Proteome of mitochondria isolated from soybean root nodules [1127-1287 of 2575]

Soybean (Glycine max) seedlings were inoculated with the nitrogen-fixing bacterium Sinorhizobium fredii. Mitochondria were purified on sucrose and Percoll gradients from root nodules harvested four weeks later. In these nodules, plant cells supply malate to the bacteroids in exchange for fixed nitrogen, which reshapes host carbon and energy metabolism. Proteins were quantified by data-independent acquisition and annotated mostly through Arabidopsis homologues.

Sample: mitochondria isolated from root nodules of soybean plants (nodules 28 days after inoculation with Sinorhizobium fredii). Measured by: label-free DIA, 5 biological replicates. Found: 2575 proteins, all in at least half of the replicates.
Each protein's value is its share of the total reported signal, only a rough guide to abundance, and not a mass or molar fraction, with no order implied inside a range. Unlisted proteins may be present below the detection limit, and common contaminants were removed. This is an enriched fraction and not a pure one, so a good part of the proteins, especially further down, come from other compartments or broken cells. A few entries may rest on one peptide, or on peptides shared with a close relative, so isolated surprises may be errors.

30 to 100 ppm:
gene,description,matched species,known location
5MMP,Metalloendoproteinase 5-MMP,Arabidopsis thaliana,cell membrane
A4KA45,Profilin-4,Corylus avellana,cytoplasm and cytoskeleton
AAE17,"Probable acyl-activating enzyme 17, peroxisomal",Arabidopsis thaliana,peroxisome
AAE5,"Probable acyl-activating enzyme 5, peroxisomal",Arabidopsis thaliana,peroxisome
ABCD1,ABC transporter D family member 1,Arabidopsis thaliana,peroxisome and glyoxysome membrane
ABCI1,ABC transporter I family member 1,Arabidopsis thaliana,membrane
ABCI8,"Iron-sulfur cluster assembly SufBD family protein ABCI8, chloroplastic",Arabidopsis thaliana,plastid and chloroplast
ACS12,Probable aminotransferase ACS12,Arabidopsis thaliana,
AGO1,Protein argonaute 1,Arabidopsis thaliana,cytoplasm
AGPS1,"Glucose-1-phosphate adenylyltransferase large subunit, chloroplastic/amyloplastic",Beta vulgaris,plastid and chloroplast
AK1,"Aspartokinase 1, chloroplastic",Arabidopsis thaliana,plastid and chloroplast
ALN,Allantoinase,Arabidopsis thaliana,
ANN2,Annexin D2,Arabidopsis thaliana,cytoplasm and cytosol
API5,Apoptosis inhibitor 5-like protein API5,Oryza sativa,nucleus
APR1,"5'-adenylylsulfate reductase 1, chloroplastic",Arabidopsis thaliana,plastid and chloroplast
ARALYDRAFT_321547,CASP-like protein 4B1,Arabidopsis lyrata,cell membrane
At1g11900,Pentatricopeptide repeat-containing protein At1g11900,Arabidopsis thaliana,
At1g29880,"Glycine--tRNA ligase, mitochondrial 1",Arabidopsis thaliana,mitochondrion and cytoplasm
At1g30760,Monolignol oxidoreductase AtBBE-like 13,Arabidopsis thaliana,secreted and cell wall
At1g31672,Primary amine oxidase 2,Arabidopsis thaliana,
At2g18540,Vicilin-like seed storage protein At2g18540,Arabidopsis thaliana,
At2g23930,Probable small nuclear ribonucleoprotein G,Arabidopsis thaliana,nucleus
At2g44050,"6,7-dimethyl-8-ribityllumazine synthase, chloroplastic",Arabidopsis thaliana,plastid and chloroplast
At2g45070,Protein transport protein Sec61 subunit beta,Arabidopsis thaliana,endoplasmic reticulum
At3g25430,Poly(A)-specific ribonuclease PARN-like,Arabidopsis thaliana,nucleus and cytoplasm
At3g49470,Nascent polypeptide-associated complex subunit alpha-like protein 2,Arabidopsis thaliana,
At3g60510,"3-hydroxyisobutyryl-CoA hydrolase-like protein 1, mitochondrial",Arabidopsis thaliana,mitochondrion
At4g21705,"Pentatricopeptide repeat-containing protein At4g21705, mitochondrial",Arabidopsis thaliana,mitochondrion
At4g28440,Uncharacterized protein At4g28440,Arabidopsis thaliana,
At4g31480,Coatomer subunit beta-1,Arabidopsis thaliana,cytoplasm and Golgi
At4g36180,Probable LRR receptor-like serine/threonine-protein kinase At4g36180,Arabidopsis thaliana,cell membrane
At5g06060,Tropinone reductase homolog At5g06060,Arabidopsis thaliana,
At5g06830,CDK5RAP3 protein homolog,Arabidopsis thaliana,
At5g09450,"Pentatricopeptide repeat-containing protein At5g09450, mitochondrial",Arabidopsis thaliana,mitochondrion
At5g17165,Late embryogenesis abundant protein At5g17165,Arabidopsis thaliana,
At5g39840,"DExH-box ATP-dependent RNA helicase DExH18, mitochondrial",Arabidopsis thaliana,nucleus and mitochondrion
At5g45160,Protein ROOT HAIR DEFECTIVE 3 homolog 2,Arabidopsis thaliana,endoplasmic reticulum
At5g47530,Cytochrome b561 and DOMON domain-containing protein At5g47530,Arabidopsis thaliana,membrane
AVT6A,Amino acid transporter AVT6A,Arabidopsis thaliana,membrane
BCDH BETA1,"2-oxoisovalerate dehydrogenase subunit beta 1, mitochondrial",Arabidopsis thaliana,mitochondrion
blt801,Glycine-rich RNA-binding protein blt801,Hordeum vulgare,
BLUS1,Serine/threonine-protein kinase BLUS1,Arabidopsis thaliana,cytoplasm and cytosol
BRO1,Vacuolar-sorting protein BRO1,Arabidopsis thaliana,cytoplasm and late endosome
CCMFC,Cytochrome c biogenesis CcmF C-terminal-like mitochondrial protein,Arabidopsis thaliana,mitochondrion
CCT1,T-complex protein 1 subunit alpha,Arabidopsis thaliana,cytoplasm
CDS1,Phosphatidate cytidylyltransferase 1,Solanum tuberosum,membrane
CGS1,"Cystathionine gamma-synthase 1, chloroplastic",Arabidopsis thaliana,plastid and chloroplast
CHC2,Clathrin heavy chain 2,Arabidopsis thaliana,cytoplasmic vesicle membrane and membrane
CHLG,"Chlorophyll synthase, chloroplastic",Arabidopsis thaliana,plastid and chloroplast
CKA4,"Casein kinase II subunit alpha-4, chloroplastic",Arabidopsis thaliana,plastid and chloroplast
CLPP6,"ATP-dependent Clp protease proteolytic subunit 6, chloroplastic",Arabidopsis thaliana,plastid and chloroplast
CLPR4,"ATP-dependent Clp protease proteolytic subunit-related protein 4, chloroplastic",Arabidopsis thaliana,plastid and chloroplast
CPK10,Calcium-dependent protein kinase 10,Arabidopsis thaliana,membrane
CPSF30,30-kDa cleavage and polyadenylation specificity factor 30,Arabidopsis thaliana,nucleus and cytoplasm
CYP21-4,Peptidyl-prolyl cis-trans isomerase CYP21-4,Arabidopsis thaliana,membrane
CYP73A11,Trans-cinnamate 4-monooxygenase,Glycine max,membrane
CYP76B6,Geraniol 8-hydroxylase,Catharanthus roseus,endoplasmic reticulum
CYSD2,Bifunctional L-3-cyanoalanine synthase/cysteine synthase D2,Arabidopsis thaliana,cytoplasm
DHQS,"3-dehydroquinate synthase, chloroplastic",Actinidia chinensis,plastid and chloroplast
DRB4,Double-stranded RNA-binding protein 4,Oryza sativa,
EMB2731,ER membrane protein complex subunit 8/9 homolog,Arabidopsis thaliana,
ENO1,"Enolase 1, chloroplastic",Arabidopsis thaliana,plastid and chloroplast
ENO3,Cytosolic enolase 3,Arabidopsis thaliana,cytoplasm and nucleus
ET2,Protein EFFECTOR OF TRANSCRIPTION 2,Arabidopsis thaliana,cytoplasm and nucleus
FAAH,Fatty acid amide hydrolase,Arabidopsis thaliana,endoplasmic reticulum and cell membrane
FATB,"Palmitoyl-acyl carrier protein thioesterase, chloroplastic",Arabidopsis thaliana,plastid and chloroplast
FLA10,Fasciclin-like arabinogalactan protein 10,Arabidopsis thaliana,cell membrane
FLU,"Protein FLUORESCENT IN BLUE LIGHT, chloroplastic",Arabidopsis thaliana,plastid and chloroplast
FTSH12,"ATP-dependent zinc metalloprotease FTSH 12, chloroplastic",Arabidopsis thaliana,plastid and chloroplast
FTSH2,"ATP-dependent zinc metalloprotease FTSH 2, chloroplastic",Oryza sativa,plastid and chloroplast
GLOX1,Aldehyde oxidase GLOX1,Arabidopsis thaliana,secreted
GLUTRBP,"Glutamyl-tRNA reductase-binding protein, chloroplastic",Arabidopsis thaliana,plastid and chloroplast
GLX2-4,"Probable hydroxyacylglutathione hydrolase 2, chloroplastic",Arabidopsis thaliana,plastid and chloroplast
GRP-1,Glycine-rich cell wall structural protein 1,Petunia hybrida,secreted and cell wall
GRP1,Glycine-rich RNA-binding protein 1,Sorghum bicolor,
GRP2,Glycine-rich RNA-binding protein 2,Sorghum bicolor,
GRXS14,"Monothiol glutaredoxin-S14, chloroplastic",Arabidopsis thaliana,plastid and chloroplast
GSTT1,Glutathione S-transferase T1,Arabidopsis thaliana,nucleus and peroxisome
HMA1,"Probable cadmium/zinc-transporting ATPase HMA1, chloroplastic",Arabidopsis thaliana,plastid and chloroplast
HMA4,Putative cadmium/zinc-transporting ATPase HMA4,Arabidopsis thaliana,membrane
HSR201,Benzyl alcohol O-benzoyltransferase,Nicotiana tabacum,
IMDH2,"3-isopropylmalate dehydrogenase 2, chloroplastic",Arabidopsis thaliana,plastid and chloroplast
IMPA2,Importin subunit alpha-2,Arabidopsis thaliana,nucleus
ISPG,"4-hydroxy-3-methylbut-2-en-1-yl diphosphate synthase (ferredoxin), chloroplastic",Arabidopsis thaliana,plastid and chloroplast
KEG,E3 ubiquitin-protein ligase KEG,Arabidopsis thaliana,Golgi and early endosome
L2HGDH,"L-2-hydroxyglutarate dehydrogenase, mitochondrial",Arabidopsis thaliana,mitochondrion
LECRK91,L-type lectin-domain containing receptor kinase IX.1,Arabidopsis thaliana,cell membrane
LECRKS5,Probable L-type lectin-domain containing receptor kinase S.5,Arabidopsis thaliana,cell membrane
LSF1,"Phosphoglucan phosphatase LSF1, chloroplastic",Arabidopsis thaliana,plastid and chloroplast
MAP65-3,65-kDa microtubule-associated protein 3,Arabidopsis thaliana,nucleus and cytoplasm
MCU2,"Calcium uniporter protein 2, mitochondrial",Arabidopsis thaliana,mitochondrion
MGD A,"Probable monogalactosyldiacylglycerol synthase, chloroplastic",Glycine max,plastid and chloroplast
MIRO2,Mitochondrial Rho GTPase 2,Arabidopsis thaliana,mitochondrion
MTACP1,"Acyl carrier protein 1, mitochondrial",Arabidopsis thaliana,mitochondrion
MTERF1,"Transcription termination factor MTEF1, chloroplastic",Arabidopsis thaliana,plastid and chloroplast
NDT1,"Nicotinamide adenine dinucleotide transporter 1, chloroplastic",Arabidopsis thaliana,plastid and chloroplast
NPSN13,Novel plant SNARE 13,Arabidopsis thaliana,membrane
NRT3.1,High-affinity nitrate transporter 3.1,Arabidopsis thaliana,cell membrane
NUDT15,"Nudix hydrolase 15, mitochondrial",Arabidopsis thaliana,mitochondrion
O81983,Serine--tRNA ligase,Helianthus annuus,
Os04g0338000,Probable aldo-keto reductase 2,Oryza sativa,
OVA3,"Glutamate--tRNA ligase, chloroplastic/mitochondrial",Arabidopsis thaliana,plastid and chloroplast
P21727,"Triose phosphate/phosphate translocator, chloroplastic",Pisum sativum,plastid and chloroplast
P23535,"Glucan endo-1,3-beta-glucosidase, basic isoform",Phaseolus vulgaris,vacuole
P28998,NADP-specific glutamate dehydrogenase,Chlorella sorokiniana,plastid and chloroplast
P38379,Protein transport protein Sec61 subunit alpha,Pyrenomonas salina,endoplasmic reticulum
P55871,Eukaryotic translation initiation factor 2 subunit beta,Malus domestica,cytoplasm and cytosol
PAE1,Proteasome subunit alpha type-5,Glycine max,cytoplasm and nucleus
PAG1,Proteasome subunit alpha type-3,Spinacia oleracea,cytoplasm and nucleus
PAM16L2,Mitochondrial import inner membrane translocase subunit PAM16 like 2,Arabidopsis thaliana,mitochondrion and cytoplasm
PCMP-H63,"Pentatricopeptide repeat-containing protein At4g32450, mitochondrial",Arabidopsis thaliana,mitochondrion
PDR2,Probable manganese-transporting ATPase PDR2,Arabidopsis thaliana,endoplasmic reticulum
PER3,Peroxidase 3,Arabidopsis thaliana,secreted
PHO1,"Alpha-1,4 glucan phosphorylase L isozyme, chloroplastic/amyloplastic",Vicia faba,plastid and chloroplast
PHT1-4,Inorganic phosphate transporter 1-4,Arabidopsis thaliana,cell membrane
PLC2,Phosphoinositide phospholipase C 2,Arabidopsis thaliana,cell membrane
PLC6,Phosphoinositide phospholipase C 6,Arabidopsis thaliana,cell membrane
POPTR_0012s05040g,L-Ala-D/L-amino acid epimerase,Populus trichocarpa,
PPA4,Soluble inorganic pyrophosphatase 4,Arabidopsis thaliana,cytoplasm
PRA1F3,PRA1 family protein F3,Arabidopsis thaliana,endoplasmic reticulum and membrane
PTAC14,Protein PLASTID TRANSCRIPTIONALLY ACTIVE 14,Arabidopsis thaliana,plastid and chloroplast
PVA21,Vesicle-associated protein 2-1,Arabidopsis thaliana,endoplasmic reticulum
PXC2,Leucine-rich repeat receptor-like protein kinase PXC2,Arabidopsis thaliana,cell membrane
Q43117,"Pyruvate kinase isozyme A, chloroplastic",Ricinus communis,plastid and chloroplast
Q94FY2,"Ferritin, chloroplastic",Malus baccata,plastid and chloroplast
Q9ZT29,Delta(7)-sterol-C5(6)-desaturase,Nicotiana tabacum,endoplasmic reticulum
RABD2A,Ras-related protein RABD2a,Arabidopsis thaliana,Golgi
RAD52-2,"DNA repair RAD52-like protein 2, chloroplastic",Arabidopsis thaliana,plastid and chloroplast
RANGAP1,RAN GTPase-activating protein 1,Arabidopsis thaliana,cytoplasm and nucleus
RAP,Aspartic proteinase,Oryza sativa,vacuole
RBOHE,Respiratory burst oxidase homolog protein E,Arabidopsis thaliana,membrane
REC2,Protein REDUCED CHLOROPLAST COVERAGE 2,Arabidopsis thaliana,nucleus and cytoplasm
RH35,DEAD-box ATP-dependent RNA helicase 35,Arabidopsis thaliana,
RIDA,"Reactive Intermediate Deaminase A, chloroplastic",Arabidopsis thaliana,plastid and chloroplast
RPE,"Ribulose-phosphate 3-epimerase, chloroplastic",Spinacia oleracea,plastid and chloroplast
RPL10A,Large ribosomal subunit protein uL1,Oryza sativa,
RPL17B,Large ribosomal subunit protein uL22y,Arabidopsis thaliana,
rpl20,Large ribosomal subunit protein bL20c,Chlorella vulgaris,plastid and chloroplast
RPN1A,26S proteasome non-ATPase regulatory subunit 2 homolog A,Arabidopsis thaliana,nucleus and cytoplasm
RPS1,Small ribosomal subunit protein bS1c,Spinacia oleracea,plastid and chloroplast
RPS17D,Small ribosomal subunit protein eS17w,Arabidopsis thaliana,
RPS20B,Small ribosomal subunit protein uS10y,Arabidopsis thaliana,
RPT6A,26S proteasome regulatory subunit 8 homolog A,Arabidopsis thaliana,cytoplasm and nucleus
SCAMP1,Secretory carrier-associated membrane protein 1,Arabidopsis thaliana,cell membrane and cytoplasmic vesicle
SEC221,25.3 kDa vesicle transport protein SEC22-1,Arabidopsis thaliana,Golgi and endoplasmic reticulum
SFC1,Mitochondrial succinate-fumarate transporter 1,Arabidopsis thaliana,mitochondrion
SSL10,Protein STRICTOSIDINE SYNTHASE-LIKE 10,Arabidopsis thaliana,vacuole
SUS6,Sucrose synthase 6,Arabidopsis thaliana,secreted and cell wall
THI1-1,"Thiamine thiazole synthase 1, chloroplastic",Vitis vinifera,plastid and chloroplast
THIC,"Phosphomethylpyrimidine synthase, chloroplastic",Arabidopsis thaliana,plastid and chloroplast
TIF3C1,Eukaryotic translation initiation factor 3 subunit C,Medicago truncatula,cytoplasm
TMK4,Receptor-like kinase TMK4,Arabidopsis thaliana,membrane
TUBB2,Tubulin beta-2 chain,Glycine max,cytoplasm and cytoskeleton
UGT71K1,UDP-glycosyltransferase 71K1,Malus domestica,
VHA-G1,V-type proton ATPase subunit G1,Arabidopsis thaliana,cell membrane and vacuole
VPS32.2,Vacuolar protein sorting-associated protein 32 homolog 2,Arabidopsis thaliana,endosome
VTI12,Vesicle transport v-SNARE 12,Arabidopsis thaliana,Golgi and prevacuolar compartment membrane
WAXY,"Granule-bound starch synthase 1, chloroplastic/amyloplastic",Antirrhinum majus,plastid and chloroplast
XI-2,Myosin-6,Arabidopsis thaliana,cytoplasm
YLMG1-2,"YlmG homolog protein 1-2, chloroplastic",Arabidopsis thaliana,plastid and chloroplast
Z-ISO,"15-cis-zeta-carotene isomerase, chloroplastic",Arabidopsis thaliana,plastid and chloroplast